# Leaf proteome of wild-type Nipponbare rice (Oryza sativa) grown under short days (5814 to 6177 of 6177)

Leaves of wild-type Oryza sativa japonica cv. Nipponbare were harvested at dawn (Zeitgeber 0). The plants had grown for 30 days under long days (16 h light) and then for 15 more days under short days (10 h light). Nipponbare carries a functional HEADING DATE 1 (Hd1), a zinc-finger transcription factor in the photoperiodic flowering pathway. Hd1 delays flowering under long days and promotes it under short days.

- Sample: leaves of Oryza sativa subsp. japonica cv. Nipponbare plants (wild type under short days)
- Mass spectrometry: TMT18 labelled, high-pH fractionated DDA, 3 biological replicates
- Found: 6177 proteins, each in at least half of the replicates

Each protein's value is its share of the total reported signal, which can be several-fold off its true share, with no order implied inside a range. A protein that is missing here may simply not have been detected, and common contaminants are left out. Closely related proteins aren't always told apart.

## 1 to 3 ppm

| gene | protein |
| --- | --- |
| AAA1 | AAA1 |
| ACA6 | Probable calcium-transporting ATPase 6, plasma membrane-type |
| ADF11 | Actin-depolymerizing factor 11 |
| ARP2 | Actin-related protein 2 |
| ARP9 | Actin-related protein 9 |
| ArsM3 | As(III) methyltransferase |
| CAO | Chlorophyllide a oxygenase, chloroplastic |
| CCC1 | Cation-chloride cotransporter 1 |
| CDKB1-1 | Cyclin-dependent kinase B1-1 |
| CIPK31 | CBL-interacting protein kinase 31 |
| CIPK8 | CBL-interacting protein kinase 8 |
| CYP74A2 | Allene oxide synthase 2 |
| DSP1 | Inositol diphosphatase DSP1 |
| ETFA | Electron transfer flavoprotein subunit alpha, mitochondrial |
| EXLA2 | Expansin-like A2 |
| GASR1 | Gibberellin stimulated transcript related protein 1 |
| GNA1 | Glucosamine 6-phosphate N-acetyltransferase 1 |
| HK5 | Probable histidine kinase 5 |
| HSP18.6 | 18.6 kDa class III heat shock protein |
| LOC_Os03g01230 | DNA-directed RNA polymerase subunit |
| LOC_Os03g02514 | Hydrolase, alpha/beta fold family protein, expressed |
| LOC_Os03g03290 | Os03g0124300 protein |
| LOC_Os03g03430 | CBS domain-containing protein, putative, expressed |
| LOC_Os03g05470 | Os03g0148700 protein |
| LOC_Os03g06070 | La domain containing protein, expressed |
| LOC_Os03g09110 | Mitochondrial carrier protein, expressed |
| LOC_Os03g09210 | NADH dehydrogenase [ubiquinone] 1 alpha subcomplex subunit 13 |
| LOC_Os03g12030 | 3-ketoacyl-CoA synthase |
| LOC_Os03g19452 | Expressed protein |
| LOC_Os03g20560 | lipoyl(octanoyl) transferase |
| LOC_Os03g32490 | Expressed protein |
| LOC_Os03g33590 | Interferon-related developmental regulator family protein, expressed |
| LOC_Os03g39830 | Expressed protein |
| LOC_Os03g45300 | Os03g0655600 protein |
| LOC_Os03g45400 | Antitermination NusB domain-containing protein, putative, expressed |
| LOC_Os03g56190 | Cytochrome c oxidase |
| LOC_Os03g58100 | Os03g0795200 protein |
| LOC_Os03g60780 | Armadillo/beta-catenin-like repeat family protein, expressed |
| LOC_Os03g62170 | Os03g0837900 protein |
| LOC_Os03g62670 | Os03g0843800 protein |
| LOC_Os10g06540 | Os10g0154000 protein |
| LOC_Os10g10434 | rRNA adenine N(6)-methyltransferase |
| LOC_Os10g17740 | Expressed protein |
| LOC_Os10g23180 | Cytochrome P450 family protein, expressed |
| LOC_Os10g33660 | Os10g0476400 protein |
| LOC_Os10g33710 | Expressed protein |
| LOC_Os10g34670 | Os10g0488100 protein |
| LOC_Os10g36250 | Os10g0506800 protein |
| LOC_Os10g37480 | Os10g0518800 protein |
| LOC_Os10g40050 | Os10g0548200 protein |
| LOC_Os10g42110 | Os10g0571300 protein |
| LOC_Os11g06810 | Expressed protein |
| LOC_Os11g06860 | Expressed protein |
| LOC_Os11g29120 | O-fucosyltransferase family protein |
| LOC_Os11g36070 | Expressed protein |
| LOC_Os11g37640 | ADP-ribosylation factor-like protein 5, putative, expressed |
| LOC_Os11g44940 | Os11g0673100 protein |
| LOC_Os12g05600 | Hydrolase, alpha/beta fold family protein, putative, expressed |
| LOC_Os12g06220 | Harpin-induced protein 1 containing protein, expressed |
| LOC_Os12g06850 | Os12g0165700 protein |
| LOC_Os12g08790 | Expressed protein |
| LOC_Os12g24020 | Os12g0428000 protein |
| LOC_Os12g28137 | ATPase, AAA family protein |
| LOC_Os12g31460 | DnaJ domain containing protein, expressed |
| LOC_Os12g34880 | Expressed protein |
| LOC_Os12g38800 | Os12g0577100 protein |
| LOC_Os12g44000 | Os12g0636800 protein |
| LOC_Os12g44230 | HIPL1 protein, putative, expressed |
| MST6 | Sugar transport protein MST6 |
| MYBS2 | Transcription factor MYBS2 |
| OBGM | Probable GTP-binding protein OBGM, mitochondrial |
| OJ1081_B12.109 | Os08g0521800 protein |
| OJA1212_C06.1 | Os02g0103900 protein |
| Os01g0101700 | Os01g0101700 protein |
| Os01g0105900 | Carbohydrate kinase-like |
| Os01g0144600 | Os01g0144600 protein |
| Os01g0148050 | E3 ubiquitin-protein ligase |
| Os01g0158100 | Os01g0158100 protein |
| Os01g0178100 | Os01g0178100 protein |
| Os01g0184500 | DEAD-box ATP-dependent RNA helicase 39 |
| Os01g0191100 | Os01g0191100 protein |
| Os01g0205200 | Os01g0205200 protein |
| Os01g0231800 | Os01g0231800 protein |
| Os01g0251000 | Os01g0251000 protein |
| Os01g0269000 | Hydroxymethylglutaryl-CoA lyase, mitochondrial |
| Os01g0499300 | Os01g0499300 protein |
| Os01g0541900 | Protein kinase and PP2C-like domain-containing protein |
| Os01g0595100 | Os01g0595100 protein |
| Os01g0656600 | Os01g0656600 protein |
| Os01g0661400 | Ribosomal RNA-processing protein 40 |
| Os01g0691600 | DNA helicase |
| Os01g0698300 | Os01g0698300 protein |
| Os01g0738500 | Os01g0738500 protein |
| Os01g0767700 | RNA helicase |
| Os01g0777400 | Os01g0777400 protein |
| Os01g0783100 | Os01g0783100 protein |
| Os01g0805200 | Os01g0805200 protein |
| Os01g0818000 | Os01g0818000 protein |
| Os01g0858500 | Os01g0858500 protein |
| Os01g0887400 | Os01g0887400 protein |
| Os01g0910500 | Os01g0910500 protein |
| Os01g0959000 | Os01g0959000 protein |
| Os01g0963300 | Os01g0963300 protein |
| Os01g0963600 | Os01g0963600 protein |
| Os01g0966300 | Mitochondrial-processing peptidase subunit alpha |
| Os01g0967800 | Os01g0967800 protein |
| Os01g0973100 | Os01g0973100 protein |
| Os01g0977600 | E3 ubiquitin-protein ligase listerin |
| Os02g0100700 | Os02g0100700 protein |
| Os02g0102800 | Os02g0102800 protein |
| Os02g0126700 | Small nuclear ribonucleoprotein E |
| Os02g0134400 | L-aspartate oxidase, chloroplastic |
| Os02g0152200 | Os02g0152200 protein |
| Os02g0158400 | Os02g0158400 protein |
| Os02g0167000 | Os02g0167000 protein |
| Os02g0182900 | Os02g0182900 protein |
| Os02g0185200 | Os02g0185200 protein |
| Os02g0192400 | Os02g0192400 protein |
| Os02g0203300 | Glycosyltransferase |
| Os02g0226801 | Os02g0226801 protein |
| Os02g0274700 | Os02g0274700 protein |
| Os02g0462900 | Os02g0462900 protein |
| Os02g0521700 | Os02g0521700 protein |
| Os02g0543000 | Os02g0543000 protein |
| Os02g0558300 | Molybdopterin synthase sulfur carrier subunit |
| Os02g0617600 | Os02g0617600 protein |
| Os02g0631000 | Os02g0631000 protein |
| Os02g0634600 | Os02g0634600 protein |
| Os02g0637900 | Os02g0637900 protein |
| Os02g0653400 | Os02g0653400 protein |
| Os02g0662200 | Os02g0662200 protein |
| Os02g0678200 | SPX domain-containing membrane protein Os02g45520 |
| Os02g0697500 | Os02g0697500 protein |
| Os02g0704300 | Os02g0704300 protein |
| Os02g0711200 | Os02g0711200 protein |
| Os02g0732700 | Os02g0732700 protein |
| Os02g0749150 | Os02g0749150 protein |
| Os02g0755600 | Glycosyltransferase |
| Os02g0768700 | Os02g0768700 protein |
| Os02g0770800 | Nitrate reductase |
| Os02g0791800 | Os02g0791800 protein |
| Os02g0807100 | Os02g0807100 protein |
| Os02g0814000 | Os02g0814000 protein |
| Os02g0818000 | Os02g0818000 protein |
| Os02g0826200 | (RAP Annotation release2) dTDP-4-dehydrorhamnose reductase family protein |
| Os03g0128100 | Os03g0128100 protein |
| Os03g0128200 | Os03g0128200 protein |
| Os03g0130800 | Os03g0130800 protein |
| Os03g0145800 | Os03g0145800 protein |
| Os03g0165600 | Os03g0165600 protein |
| Os03g0187300 | Os03g0187300 protein |
| Os03g0213400 | Os03g0213400 protein |
| Os03g0232000 | Os03g0232000 protein |
| Os03g0320100 | non-reducing end alpha-L-arabinofuranosidase |
| Os03g0358000 | Os03g0358000 protein |
| Os03g0663500 | Os03g0663500 protein |
| Os03g0735100 | Os03g0735100 protein |
| Os03g0744675 | Os03g0744675 protein |
| Os04g0103300 | Os04g0103300 protein |
| Os04g0110600 | Os04g0110600 protein |
| Os04g0117100 | ATP synthase subunit e, mitochondrial |
| Os04g0218900 | Os04g0218900 protein |
| Os04g0250700 | Os04g0250700 protein |
| Os04g0310500 | Os04g0310500 protein |
| Os04g0359100 | Os04g0359100 protein |
| Os04g0396800 | Carboxypeptidase |
| Os04g0411800 | Os04g0411800 protein |
| Os04g0412000 | Os04g0412000 protein |
| Os04g0487300 | Os04g0487300 protein |
| Os04g0519900 | Os04g0519900 protein |
| Os04g0519925 | Os04g0519925 protein |
| Os04g0546400 | ubiquitinyl hydrolase 1 |
| Os04g0568600 | Os04g0568600 protein |
| Os04g0570800 | Methyltransferase |
| Os04g0602500 | Pectin acetylesterase |
| Os04g0628400 | Os04g0628400 protein |
| Os04g0640800 | Os04g0640800 protein |
| Os04g0652500 | Os04g0652500 protein |
| Os04g0653100 | Os04g0653100 protein |
| Os04g0659400 | Os04g0659400 protein |
| Os04g0668700 | 1-phosphatidylinositol 4-kinase |
| Os04g0671100 | Probable adenylate kinase 6, chloroplastic |
| Os04g0672900 | Os04g0672900 protein |
| Os04g0678200 | Os04g0678200 protein |
| Os04g0692900 | Os04g0692900 protein |
| Os05g0103100 | Os05g0103100 protein |
| Os05g0105500 | Os05g0105500 protein |
| Os05g0107600 | Os05g0107600 protein |
| Os05g0108100 | Os05g0108100 protein |
| Os05g0117500 | Os05g0117500 protein |
| Os05g0132400 | Os05g0132400 protein |
| Os05g0207900 | Os05g0207900 protein |
| Os05g0215600 | Os05g0215600 protein |
| Os05g0391500 | Os05g0391500 protein |
| Os05g0407200 | LEC14B homolog |
| Os05g0465100 | Os05g0465100 protein |
| Os05g0494200 | Cysteine proteinase inhibitor 2 |
| Os05g0499500 | Os05g0499500 protein |
| Os05g0529000 | COV-like protein 1 |
| Os05g0573300 | CTP synthase |
| Os05g0590300 | Os05g0590300 protein |
| Os05g0593800 | Os05g0593800 protein |
| Os06g0103800 | Os06g0103800 protein |
| Os06g0112200 | Os06g0112200 protein |
| Os06g0120200 | Os06g0120200 protein |
| Os06g0128500 | Os06g0128500 protein |
| Os06g0129200 | Os06g0129200 protein |
| Os06g0144800 | Translation factor GUF1 homolog, mitochondrial |
| Os06g0152100 | Profilin LP04 |
| Os06g0155500 | Os06g0155500 protein |
| Os06g0213200 | Os06g0213200 protein |
| Os06g0226600 | HVA22-like protein |
| Os06g0255200 | Os06g0255200 protein |
| Os06g0281400 | DNA topoisomerase |
| Os06g0326000 | AT-hook motif nuclear-localized protein |
| Os06g0489200 | G patch domain-containing protein TGH homolog |
| Os06g0502900 | Os06g0502900 protein |
| Os06g0607100 | Os06g0607100 protein |
| Os06g0608800 | RING-type E3 ubiquitin transferase |
| Os06g0704500 | Os06g0704500 protein |
| Os06g0730800 | Os06g0730800 protein |
| Os07g0118300 | Os07g0118300 protein |
| Os07g0190000 | Probable 1-deoxy-D-xylulose-5-phosphate synthase 2, chloroplastic |
| Os07g0200700 | Squalene synthase |
| Os07g0203300 | Os07g0203300 protein |
| Os07g0205200 | Os07g0205200 protein |
| Os07g0230700 | Os07g0230700 protein |
| Os07g0232200 | Os07g0232200 protein |
| Os07g0405100 | Os07g0405100 protein |
| Os07g0452400 | Os07g0452400 protein |
| Os07g0456700 | Os07g0456700 protein |
| Os07g0462700 | Os07g0462700 protein |
| Os07g0539100 | Os07g0539100 protein |
| Os07g0585600 | amino-acid N-acetyltransferase |
| Os07g0603200 | Os07g0603200 protein |
| Os07g0605800 | Sulfotransferase |
| Os07g0623200 | Os07g0623200 protein |
| Os07g0639900 | dTMP kinase |
| Os07g0656800 | Os07g0656800 protein |
| Os07g0681100 | Os07g0681100 protein |
| Os07g0693400 | Os07g0693400 protein |
| Os08g0101400 | Os08g0101400 protein |
| Os08g0103000 | Os08g0103000 protein |
| Os08g0155400 | Os08g0155400 protein |
| Os08g0177700 | Os08g0177700 protein |
| Os08g0178300 | Os08g0178300 protein |
| Os08g0206950 | Pectinesterase |
| Os08g0305300 | Os08g0305300 protein |
| Os08g0338200 | Os08g0338200 protein |
| Os08g0484700 | Os08g0484700 protein |
| Os08g0554100 | rhamnogalacturonan endolyase |
| Os08g0556700 | Os08g0556700 protein |
| Os08g0559000 | Os08g0559000 protein |
| Os09g0248000 | Os09g0248000 protein |
| Os09g0266400 | GPI inositol-deacylase |
| Os09g0266600 | Os09g0266600 protein |
| Os09g0268300 | Os09g0268300 protein |
| Os09g0298700 | Os09g0298700 protein |
| Os09g0431600 | Os09g0431600 protein |
| Os09g0452300 | Os09g0452300 protein |
| Os09g0461700 | Os09g0461700 protein |
| Os09g0502200 | Os09g0502200 protein |
| Os09g0515500 | Os09g0515500 protein |
| Os09g0540400 | Os09g0540400 protein |
| Os09g0566100 | Os09g0566100 protein |
| Os10g0154566 | Os10g0154566 protein |
| Os10g0394100 | Os10g0394100 protein |
| Os10g0412000 | Phospholipid-transporting ATPase |
| Os10g0465900 | Os10g0465900 protein |
| Os10g0485100 | Os10g0485100 protein |
| Os10g0494500 | RING-type E3 ubiquitin transferase |
| Os11g0217500 | Os11g0217500 protein |
| Os11g0219000 | Os11g0219000 protein |
| Os11g0246600 | Os11g0246600 protein |
| Os11g0291500 | Os11g0291500 protein |
| Os11g0549700 | S-acyltransferase |
| Os11g0588600 | Os11g0588600 protein |
| Os12g0478200 | Os12g0478200 protein |
| Os12g0499932 | RNA-directed DNA polymerase |
| Os12g0510900 | Os12g0510900 protein |
| Os12g0560400 | DNA-directed RNA polymerase subunit |
| OSJNBb0008G24.23 | non-specific serine/threonine protein kinase |
| OSKbeta1 | Beta subunit 1 of SnRK1 |
| P0025A05.39-1 | Os01g0600300 protein |
| P0466H10.34 | Os01g0948200 protein |
| PHT1 | Putrescine hydroxycinnamoyltransferase 1 |
| PUB12 | U-box domain-containing protein 12 |
| SAT2 | Probable serine acetyltransferase 2 |
| SFR2 | Beta-glucosidase-like SFR2, chloroplastic |
| TAF1 | Transcription initiation factor TFIID subunit 1 |
| VPS9A | Vacuolar protein sorting-associated protein 9A |
| WNK8 | Probable serine/threonine-protein kinase WNK8 |

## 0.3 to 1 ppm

| gene | protein name |
| --- | --- |
| CKX11 | Cytokinin dehydrogenase 11 |
| GCP1 | Probable tRNA N6-adenosine threonylcarbamoyltransferase, mitochondrial |
| GLB | Nitrogen regulatory protein P-II homolog |
| LOC_Os03g05720 | Os03g0151700 protein |
| LOC_Os03g10080 | ditrans,polycis-polyprenyl diphosphate synthase [(2E,6E)-farnesyldiphosphate specific] |
| LOC_Os03g11910 | DnaK protein, expressed |
| LOC_Os03g22330 | Os03g0343400 protein |
| LOC_Os03g48950 | Expressed protein |
| LOC_Os03g50870 | Expressed protein |
| LOC_Os03g60920 | Methylase family protein, expressed |
| LOC_Os03g62720 | 3' exoribonuclease family, domain 1 containing protein, expressed |
| LOC_Os10g31810 | Expressed protein |
| LOC_Os10g36470 | Methionine aminopeptidase |
| LOC_Os10g42830 | Os10g0579200 protein |
| LOC_Os12g07590 | Os12g0174800 protein |
| MCSU2 | Molybdenum cofactor sulfurase-like protein 2 |
| MT3A | Metallothionein-like protein 3A |
| MURE | UDP-N-acetylmuramoyl-L-alanyl-D-glutamate--2,6-diaminopimelate ligase MurE homolog, chloroplastic |
| Os01g0148000 | E3 ubiquitin-protein ligase |
| Os01g0166100 | Probable staphylococcal-like nuclease CAN1 |
| Os01g0195400 | Os01g0195400 protein |
| Os01g0207600 | Os01g0207600 protein |
| Os01g0588800 | Protein arginine methyltransferase NDUFAF7 |
| Os01g0678100 | Os01g0678100 protein |
| Os01g0873800 | Os01g0873800 protein |
| Os01g0911800 | Os01g0911800 protein |
| Os02g0136933 | Os02g0136933 protein |
| Os02g0138600 | Os02g0138600 protein |
| Os02g0146900 | Os02g0146900 protein |
| Os02g0162766 | Os02g0162766 protein |
| Os02g0705400 | Os02g0705400 protein |
| Os02g0787100 | Os02g0787100 protein |
| Os02g0829800 | Os02g0829800 protein |
| Os03g0326500 | Thioredoxin-like 1-2, chloroplastic |
| Os04g0105000 | Os04g0105000 protein |
| Os04g0107900 | Os04g0107900 protein |
| Os04g0372700 | Os04g0372700 protein |
| Os04g0578700 | Os04g0578700 protein |
| Os04g0602200 | Os04g0602200 protein |
| Os04g0602600 | Os04g0602600 protein |
| Os04g0616000 | Os04g0616000 protein |
| Os05g0121500 | Os05g0121500 protein |
| Os05g0140300 | Os05g0140300 protein |
| Os05g0141700 | Os05g0141700 protein |
| Os05g0460200 | Os05g0460200 protein |
| Os05g0475300 | Os05g0475300 protein |
| Os05g0497675 | Os05g0497675 protein |
| Os05g0519500 | Os05g0519500 protein |
| Os05g0587200 | Os05g0587200 protein |
| Os06g0104100 | Os06g0104100 protein |
| Os06g0130000 | Os06g0130000 protein |
| Os06g0182400 | Os06g0182400 protein |
| Os06g0297800 | Os06g0297800 protein |
| Os06g0489500 | Os06g0489500 protein |
| Os06g0581300 | Os06g0581300 protein |
| Os06g0606900 | Os06g0606900 protein |
| Os06g0644500 | S-acyltransferase |
| Os07g0548300 | Pentatricopeptide repeat-containing protein CRP1 homolog, chloroplastic |
| Os07g0655400 | Os07g0655400 protein |
| Os08g0500200 | Os08g0500200 protein |
| Os09g0383400 | DEAD-box ATP-dependent RNA helicase 22 |
| Os09g0530700 | Os09g0530700 protein |
| Os09g0541500 | Trafficking protein particle complex subunit 2-like protein |
| Os10g0361900 | Os10g0361900 protein |
| Os10g0370000 | Probable protein phosphatase 2C 71 |
| Os10g0419600 | chlorophyllase |
| Os11g0151700 | Purple acid phosphatase |
| Os12g0102100 | Os12g0102100 protein |
| Os12g0164800 | Os12g0164800 protein |
| Os12g0431100 | Os12g0431100 protein |
| PPS | E3 ubiquitin-protein ligase |
| UEL-1 | Probable UDP-arabinose 4-epimerase 1 |